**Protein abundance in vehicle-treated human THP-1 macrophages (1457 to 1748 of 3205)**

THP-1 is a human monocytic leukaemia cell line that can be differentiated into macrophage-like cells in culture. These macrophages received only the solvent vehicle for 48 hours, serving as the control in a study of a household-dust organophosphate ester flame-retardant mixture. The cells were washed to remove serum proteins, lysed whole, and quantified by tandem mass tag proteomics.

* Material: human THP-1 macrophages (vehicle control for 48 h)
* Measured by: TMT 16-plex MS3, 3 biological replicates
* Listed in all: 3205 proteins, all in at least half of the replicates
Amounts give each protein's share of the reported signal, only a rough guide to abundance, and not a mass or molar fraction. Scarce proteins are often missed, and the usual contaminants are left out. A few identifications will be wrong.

* Transmembrane protein 33 (TMEM33): 130 ppm
* Non-histone chromosomal protein HMG-17 (HMGN2): 130 ppm
* Vacuolar protein sorting-associated protein 28 homolog (VPS28): 130 ppm
* Rho-related GTP-binding protein RhoC (RHOC): 130 ppm
* Serine/arginine-rich splicing factor 3 (SRSF3): 130 ppm
* Collagen alpha-1(VI) chain (COL6A1): 130 ppm
* Histone H1.3 (H1-3): 130 ppm
* E3 ubiquitin-protein ligase ARIH1 (ARIH1): 130 ppm
* ATP synthase F(0) complex subunit e, mitochondrial (ATP5ME): 130 ppm
* WASH complex subunit 4 (WASHC4): 130 ppm
* NEDD8-activating enzyme E1 catalytic subunit (UBA3): 130 ppm
* ADP-ribosylhydrolase ARH3 (ADPRS): 130 ppm
* Threonine--tRNA ligase, mitochondrial (TARS2): 130 ppm
* LRP chaperone MESD (MESD): 130 ppm
* Succinate--CoA ligase [GDP-forming] subunit beta, mitochondrial (SUCLG2): 130 ppm
* Ribosome biogenesis regulatory protein homolog (RRS1): 130 ppm
* Tyrosine-protein phosphatase non-receptor type 23 (PTPN23): 130 ppm
* Small glutamine-rich tetratricopeptide repeat-containing protein beta (SGTB): 130 ppm
* Translin (TSN): 130 ppm
* Nuclear receptor-binding protein (NRBP1): 130 ppm
* AP2-associated protein kinase 1 (AAK1): 130 ppm
* Protein RRP5 homolog (PDCD11): 130 ppm
* Saccharopine dehydrogenase-like oxidoreductase (SCCPDH): 130 ppm
* Serine/threonine-protein kinase Nek6 (NEK6): 130 ppm
* Gamma-interferon-inducible protein 16 (IFI16): 130 ppm
* Trans-Golgi network integral membrane protein 2 (TGOLN2): 130 ppm
* Epidermal growth factor receptor substrate 15 (EPS15): 130 ppm
* Dynactin subunit 3 (DCTN3): 130 ppm
* Cytochrome c oxidase subunit 5A, mitochondrial (COX5A): 130 ppm
* Actin-related protein 2/3 complex subunit 1A (ARPC1A): 130 ppm
* Alkyldihydroxyacetonephosphate synthase, peroxisomal (AGPS): 120 ppm
* Dual E2 ubiquitin-conjugating enzyme/E3 ubiquitin-protein ligase BIRC6 (BIRC6): 120 ppm
* Target of Myb1 membrane trafficking protein (TOM1): 120 ppm
* ATP-binding cassette sub-family F member 1 (ABCF1): 120 ppm
* D-3-phosphoglycerate dehydrogenase (PHGDH): 120 ppm
* Leucine-rich repeat and calponin homology domain-containing protein 1 (LRCH1): 120 ppm
* Cleavage stimulation factor subunit 3 (CSTF3): 120 ppm
* SUMO-conjugating enzyme UBC9 (UBE2I): 120 ppm
* Ubiquilin-4 (UBQLN4): 120 ppm
* UDP-N-acetylglucosamine--peptide N-acetylglucosaminyltransferase 110 kDa subunit (OGT): 120 ppm
* Dehydrogenase/reductase SDR family member 7 (DHRS7): 120 ppm
* 26S proteasome non-ATPase regulatory subunit 4 (PSMD4): 120 ppm
* CTP synthase 2 (CTPS2): 120 ppm
* NADH dehydrogenase [ubiquinone] iron-sulfur protein 2, mitochondrial (NDUFS2): 120 ppm
* Lipoamide acyltransferase component of branched-chain alpha-keto acid dehydrogenase complex, mitochondrial (DBT): 120 ppm
* Cyclin-D1-binding protein 1 (CCNDBP1): 120 ppm
* CAP-Gly domain-containing linker protein 1 (CLIP1): 120 ppm
* Splicing factor 3B subunit 4 (SF3B4): 120 ppm
* Gamma-tubulin complex component 2 (TUBGCP2): 120 ppm
* PHD finger-like domain-containing protein 5A (PHF5A): 120 ppm
* Large ribosomal subunit protein mL45 (MRPL45): 120 ppm
* Nucleolysin TIAR (TIAL1): 120 ppm
* Arf-GAP with Rho-GAP domain, ANK repeat and PH domain-containing protein 1 (ARAP1): 120 ppm
* Lipoma-preferred partner (LPP): 120 ppm
* PEST proteolytic signal-containing nuclear protein (PCNP): 120 ppm
* SRA stem-loop-interacting RNA-binding protein, mitochondrial (SLIRP): 120 ppm
* Spermatogenesis-defective protein 39 homolog (VIPAS39): 120 ppm
* Phosphoenolpyruvate carboxykinase [GTP], mitochondrial (PCK2): 120 ppm
* Utrophin (UTRN): 120 ppm
* Histamine N-methyltransferase (HNMT): 120 ppm
* Pyroglutamyl-peptidase 1 (PGPEP1): 120 ppm
* Nucleolar and coiled-body phosphoprotein 1 (NOLC1): 120 ppm
* Polyribonucleotide nucleotidyltransferase 1, mitochondrial (PNPT1): 120 ppm
* Methionine aminopeptidase 1 (METAP1): 120 ppm
* Structural maintenance of chromosomes protein 3 (SMC3): 120 ppm
* Rho GTPase-activating protein 25 (ARHGAP25): 120 ppm
* Serine/threonine-protein phosphatase 2A 56 kDa regulatory subunit epsilon isoform (PPP2R5E): 120 ppm
* Switch-associated protein 70 (SWAP70): 120 ppm
* Rho guanine nucleotide exchange factor 6 (ARHGEF6): 120 ppm
* Cytokine-like nuclear factor N-PAC (GLYR1): 120 ppm
* Transcription factor A, mitochondrial (TFAM): 120 ppm
* Arfaptin-1 (ARFIP1): 120 ppm
* Eukaryotic translation initiation factor 3 subunit G (EIF3G): 120 ppm
* Transcription elongation regulator 1 (TCERG1): 120 ppm
* Bifunctional 3'-phosphoadenosine 5'-phosphosulfate synthase 2 (PAPSS2): 120 ppm
* AMP deaminase 2 (AMPD2): 120 ppm
* Microtubule-associated protein RP/EB family member 2 (MAPRE2): 120 ppm
* FAS-associated factor 1 (FAF1): 120 ppm
* DNA fragmentation factor subunit alpha (DFFA): 120 ppm
* High mobility group protein HMGI-C (HMGA2): 120 ppm
* Ras-related GTP-binding protein A (RRAGA): 120 ppm
* FMR1-interacting protein NUFIP2 (NUFIP2): 120 ppm
* Aspartate aminotransferase, cytoplasmic (GOT1): 120 ppm
* YTH domain-containing family protein 3 (YTHDF3): 120 ppm
* ARF GTPase-activating protein GIT2 (GIT2): 120 ppm
* Adenosine 3'-phospho 5'-phosphosulfate transporter 1 (SLC35B2): 120 ppm
* Prostaglandin E synthase 2 (PTGES2): 120 ppm
* Mitogen-activated protein kinase kinase kinase 4 (MAP3K4): 120 ppm
* Dual specificity protein phosphatase 3 (DUSP3): 120 ppm
* Heparan sulfate 2-O-sulfotransferase 1 (HS2ST1): 120 ppm
* Peptidyl-prolyl cis-trans isomerase FKBP5 (FKBP5): 120 ppm
* Peptidyl-prolyl cis-trans isomerase FKBP3 (FKBP3): 120 ppm
* Transmembrane emp24 domain-containing protein 7 (TMED7): 120 ppm
* Unconventional myosin-XVIIIa (MYO18A): 120 ppm
* Glutaredoxin-1 (GLRX): 120 ppm
* Ubiquitin carboxyl-terminal hydrolase 47 (USP47): 120 ppm
* Protein SEC13 homolog (SEC13): 110 ppm
* GTP-binding protein 1 (GTPBP1): 110 ppm
* Serine/arginine-rich splicing factor 2 (SRSF2): 110 ppm
* Palladin (PALLD): 110 ppm
* U4/U6.U5 tri-snRNP-associated protein 1 (SART1): 110 ppm
* Leucine-rich repeat-containing protein 47 (LRRC47): 110 ppm
* Histone H3.2 (H3C15): 110 ppm
* Linker for activation of T-cells family member 2 (LAT2): 110 ppm
* RNA-binding protein 8A (RBM8A): 110 ppm
* E3 ubiquitin-protein ligase TRIM21 (TRIM21): 110 ppm
* Guanine nucleotide-exchange factor SEC12 (PREB): 110 ppm
* 5'-3' exonuclease PLD3 (PLD3): 110 ppm
* Nicastrin (NCSTN): 110 ppm
* ELAV-like protein 1 (ELAVL1): 110 ppm
* E3 ubiquitin-protein ligase RNF213 (RNF213): 110 ppm
* Thyroid receptor-interacting protein 11 (TRIP11): 110 ppm
* Golgi to ER traffic protein 4 homolog (GET4): 110 ppm
* Toll-like receptor 2 (TLR2): 110 ppm
* Ubiquitin recognition factor in ER-associated degradation protein 1 (UFD1): 110 ppm
* Ribonuclease T2 (RNASET2): 110 ppm
* Hepatoma-derived growth factor-related protein 2 (HDGFL2): 110 ppm
* c-Myc-binding protein (MYCBP): 110 ppm
* CUGBP Elav-like family member 2 (CELF2): 110 ppm
* Dynein light chain roadblock-type 1 (DYNLRB1): 110 ppm
* Cytochrome c1, heme protein, mitochondrial (CYC1): 110 ppm
* SLIT-ROBO Rho GTPase-activating protein 2 (SRGAP2): 110 ppm
* Mannosyl-oligosaccharide glucosidase (MOGS): 110 ppm
* PRA1 family protein 3 (ARL6IP5): 110 ppm
* Cytohesin-4 (CYTH4): 110 ppm
* Cysteine and histidine-rich domain-containing protein 1 (CHORDC1): 110 ppm
* Protein transport protein Sec24B (SEC24B): 110 ppm
* ATPase family AAA domain-containing protein 3A (ATAD3A): 110 ppm
* High mobility group protein B3 (HMGB3): 110 ppm
* Serine/arginine-rich splicing factor 9 (SRSF9): 110 ppm
* NCK-interacting protein with SH3 domain (NCKIPSD): 110 ppm
* eIF5-mimic protein 1 (BZW2): 110 ppm
* Prefoldin subunit 4 (PFDN4): 110 ppm
* Lambda-crystallin homolog (CRYL1): 110 ppm
* Bridging integrator 2 (BIN2): 110 ppm
* Aldehyde dehydrogenase, mitochondrial (ALDH2): 110 ppm
* Transcriptional repressor protein YY1 (YY1): 110 ppm
* Dolichyl-diphosphooligosaccharide--protein glycosyltransferase subunit DAD1 (DAD1): 110 ppm
* Integrin beta-5 (ITGB5): 110 ppm
* Constitutive coactivator of PPAR-gamma-like protein 1 (FAM120A): 110 ppm
* Histidine--tRNA ligase, mitochondrial (HARS2): 110 ppm
* Core histone macro-H2A.2 (MACROH2A2): 110 ppm
* Inositol polyphosphate 1-phosphatase (INPP1): 110 ppm
* RNA polymerase II-associated protein 3 (RPAP3): 110 ppm
* Mitogen-activated protein kinase 14 (MAPK14): 110 ppm
* Protein RER1 (RER1): 110 ppm
* High affinity immunoglobulin epsilon receptor subunit gamma (FCER1G): 110 ppm
* DENN domain-containing protein 4B (DENND4B): 110 ppm
* cAMP-dependent protein kinase type II-alpha regulatory subunit (PRKAR2A): 110 ppm
* Pleckstrin homology domain-containing family A member 2 (PLEKHA2): 110 ppm
* Leukocyte elastase inhibitor (SERPINB1): 110 ppm
* Cytochrome b5 type B (CYB5B): 110 ppm
* Adenylosuccinate lyase (ADSL): 110 ppm
* LEM domain-containing protein 2 (LEMD2): 110 ppm
* Kynurenine--oxoglutarate transaminase 3 (KYAT3): 110 ppm
* Complement decay-accelerating factor (CD55): 110 ppm
* Golgi-associated PDZ and coiled-coil motif-containing protein (GOPC): 110 ppm
* N-terminal kinase-like protein (SCYL1): 110 ppm
* Polyprenal reductase (SRD5A3): 110 ppm
* Transportin-3 (TNPO3): 110 ppm
* Adhesion G protein-coupled receptor E5 (ADGRE5): 110 ppm
* Ubiquitin carboxyl-terminal hydrolase 4 (USP4): 100 ppm
* Intercellular adhesion molecule 1 (ICAM1): 100 ppm
* Replication protein A 70 kDa DNA-binding subunit (RPA1): 100 ppm
* Macrophage migration inhibitory factor (MIF): 100 ppm
* Volume-regulated anion channel subunit LRRC8A (LRRC8A): 100 ppm
* Calcium-regulated heat-stable protein 1 (CARHSP1): 100 ppm
* Sorting nexin-18 (SNX18): 100 ppm
* Regulator of nonsense transcripts 2 (UPF2): 100 ppm
* Calcium homeostasis endoplasmic reticulum protein (CHERP): 100 ppm
* Ubiquitin-fold modifier 1 (UFM1): 100 ppm
* LisH domain-containing protein ARMC9 (ARMC9): 100 ppm
* MICOS complex subunit MIC19 (CHCHD3): 100 ppm
* Serine/arginine-rich splicing factor 11 (SRSF11): 100 ppm
* Fructose-1,6-bisphosphatase 1 (FBP1): 100 ppm
* Vacuolar protein sorting-associated protein 37A (VPS37A): 100 ppm
* CUGBP Elav-like family member 1 (CELF1): 100 ppm
* Serine/threonine-protein kinase PRP4 homolog (PRP4K): 100 ppm
* Cytosolic purine 5'-nucleotidase (NT5C2): 100 ppm
* Tripeptidyl-peptidase 1 (TPP1): 100 ppm
* E3 ubiquitin-protein ligase CBL (CBL): 100 ppm
* Urokinase plasminogen activator surface receptor (PLAUR): 100 ppm
* Parathymosin (PTMS): 100 ppm
* Zinc-regulated GTPase metalloprotein activator 1A (ZNG1A): 100 ppm
* Protein LZIC (LZIC): 100 ppm
* Oxaloacetate tautomerase FAHD1, mitochondrial (FAHD1): 100 ppm
* Oxygen-dependent coproporphyrinogen-III oxidase, mitochondrial (CPOX): 100 ppm
* Serine/threonine-protein kinase MARK2 (MARK2): 100 ppm
* ARF GTPase-activating protein GIT1 (GIT1): 100 ppm
* Bcl-2-like protein 13 (BCL2L13): 100 ppm
* Protein PAXX (PAXX): 100 ppm
* Rho GTPase-activating protein 26 (ARHGAP26): 100 ppm
* CD2-associated protein (CD2AP): 100 ppm
* Protein S100-A16 (S100A16): 100 ppm
* SWI/SNF complex subunit SMARCC2 (SMARCC2): 100 ppm
* Triokinase/FMN cyclase (TKFC): 100 ppm
* Serine/arginine-rich splicing factor 7 (SRSF7): 100 ppm
* LIM domain and actin-binding protein 1 (LIMA1): 100 ppm
* Dihydropteridine reductase (QDPR): 100 ppm
* Glycerol kinase (GK): 100 ppm
* AP-1 complex subunit sigma-2 (AP1S2): 99 ppm
* B-cell receptor-associated protein 29 (BCAP29): 99 ppm
* Neutrophil cytosol factor 2 (NCF2): 99 ppm
* SEC14-like protein 2 (SEC14L2): 99 ppm
* Serpin B6 (SERPINB6): 99 ppm
* Tubulin beta-4A chain (TUBB4A): 99 ppm
* Lymphocyte cytosolic protein 2 (LCP2): 99 ppm
* 14 kDa phosphohistidine phosphatase (PHPT1): 99 ppm
* Tyrosine-protein kinase BAZ1B (BAZ1B): 99 ppm
* cAMP-dependent protein kinase catalytic subunit alpha (PRKACA): 98 ppm
* Phosphatidylserine synthase 1 (PTDSS1): 98 ppm
* NADH dehydrogenase [ubiquinone] flavoprotein 1, mitochondrial (NDUFV1): 98 ppm
* DNA topoisomerase 2-beta (TOP2B): 97 ppm
* Anoctamin-10 (ANO10): 97 ppm
* A-kinase anchor protein 8-like (AKAP8L): 97 ppm
* Protein HTATIP2 (HTATIP2): 97 ppm
* Choline/ethanolaminephosphotransferase 1 (CEPT1): 97 ppm
* Dolichyl-diphosphooligosaccharide--protein glycosyltransferase subunit MAGT1 (MAGT1): 97 ppm
* HLA class I histocompatibility antigen, A alpha chain (HLA-A): 97 ppm
* Phospholipase A-2-activating protein (PLAA): 96 ppm
* Mitochondrial carrier homolog 1 (MTCH1): 96 ppm
* COMM domain-containing protein 6 (COMMD6): 96 ppm
* Activating signal cointegrator 1 complex subunit 3 (ASCC3): 96 ppm
* Zinc finger CCCH domain-containing protein 15 (ZC3H15): 96 ppm
* Rho GTPase-activating protein 45 (ARHGAP45): 96 ppm
* Large ribosomal subunit protein uL1m (MRPL1): 96 ppm
* Calcium/calmodulin-dependent protein kinase type II subunit gamma (CAMK2G): 96 ppm
* Malignant T-cell-amplified sequence 1 (MCTS1): 96 ppm
* Lysosome-associated membrane glycoprotein 1 (LAMP1): 95 ppm
* V-type proton ATPase 116 kDa subunit a 2 (ATP6V0A2): 95 ppm
* ATP-binding cassette sub-family D member 1 (ABCD1): 95 ppm
* Toll-interacting protein (TOLLIP): 95 ppm
* BAG family molecular chaperone regulator 3 (BAG3): 95 ppm
* Rab-like protein 6 (RABL6): 95 ppm
* UDP-glucose 4-epimerase (GALE): 95 ppm
* Serine/threonine-protein phosphatase 2A 56 kDa regulatory subunit alpha isoform (PPP2R5A): 94 ppm
* Peptidyl-prolyl cis-trans isomerase-like 1 (PPIL1): 94 ppm
* Argininosuccinate lyase (ASL): 94 ppm
* Protein disulfide isomerase CRELD1 (CRELD1): 94 ppm
* Trafficking protein particle complex subunit 13 (TRAPPC13): 94 ppm
* Bcl-2 homologous antagonist/killer (BAK1): 94 ppm
* Coiled-coil domain-containing protein 22 (CCDC22): 94 ppm
* Calcineurin B homologous protein 1 (CHP1): 94 ppm
* Nuclear pore complex protein Nup160 (NUP160): 94 ppm
* CREB-regulated transcription coactivator 2 (CRTC2): 93 ppm
* Copper transport protein ATOX1 (ATOX1): 93 ppm
* Transmembrane 9 superfamily member 2 (TM9SF2): 93 ppm
* Golgi SNAP receptor complex member 1 (GOSR1): 93 ppm
* Platelet glycoprotein 4 (CD36): 93 ppm
* Exportin-5 (XPO5): 93 ppm
* Gamma-soluble NSF attachment protein (NAPG): 93 ppm
* Interferon regulatory factor 5 (IRF5): 93 ppm
* Cathepsin S (CTSS): 92 ppm
* BAG family molecular chaperone regulator 2 (BAG2): 92 ppm
* 3-mercaptopyruvate sulfurtransferase (MPST): 92 ppm
* D-glutamate cyclase, mitochondrial (DGLUCY): 92 ppm
* Ubiquitin-like modifier-activating enzyme 7 (UBA7): 92 ppm
* Ribosome production factor 2 homolog (RPF2): 92 ppm
* Phosphomevalonate kinase (PMVK): 92 ppm
* Vesicle-associated membrane protein-associated protein B/C (VAPB): 92 ppm
* CD81 antigen (CD81): 92 ppm
* CCR4-NOT transcription complex subunit 1 (CNOT1): 92 ppm
* Deoxycytidylate deaminase (DCTD): 91 ppm
* Signal recognition particle 19 kDa protein (SRP19): 91 ppm
* Catenin delta-1 (CTNND1): 91 ppm
* ATP-binding cassette sub-family F member 2 (ABCF2): 91 ppm
* DNA replication licensing factor MCM6 (MCM6): 91 ppm
* U2 snRNP-associated SURP motif-containing protein (U2SURP): 91 ppm
* Retinal dehydrogenase 2 (ALDH1A2): 91 ppm
* Glycolipid transfer protein (GLTP): 91 ppm
* E3 ubiquitin-protein ligase TRIP12 (TRIP12): 90 ppm
* Shootin-1 (SHTN1): 90 ppm
* Nuclear pore complex protein Nup98-Nup96 (NUP98): 90 ppm
* Ubiquitin-protein ligase E3C (UBE3C): 90 ppm
* Transportin-2 (TNPO2): 90 ppm
* Probable ATP-dependent RNA helicase DDX60-like (DDX60L): 90 ppm
* Eukaryotic translation elongation factor 1 epsilon-1 (EEF1E1): 90 ppm
* Signal transducing adapter molecule 1 (STAM): 90 ppm
* AP-3 complex subunit sigma-1 (AP3S1): 90 ppm
* Cytoskeleton-associated protein 4 (CKAP4): 90 ppm
* Selenide, water dikinase 1 (SEPHS1): 90 ppm
* MICOS complex subunit MIC27 (APOOL): 90 ppm
* Elongation factor Ts, mitochondrial (TSFM): 89 ppm
* Protein numb homolog (NUMB): 89 ppm
* ATP-dependent RNA helicase DHX29 (DHX29): 89 ppm
* Transmembrane 9 superfamily member 3 (TM9SF3): 89 ppm
* Phosphatidylserine lipase ABHD16A (ABHD16A): 89 ppm
* Ragulator complex protein LAMTOR2 (LAMTOR2): 89 ppm
* Autophagy protein 5 (ATG5): 89 ppm
* Galectin-9 (LGALS9): 89 ppm
* Ras-related protein Rab-8A (RAB8A): 89 ppm
* Ubiquitin-conjugating enzyme E2 D3 (UBE2D3): 89 ppm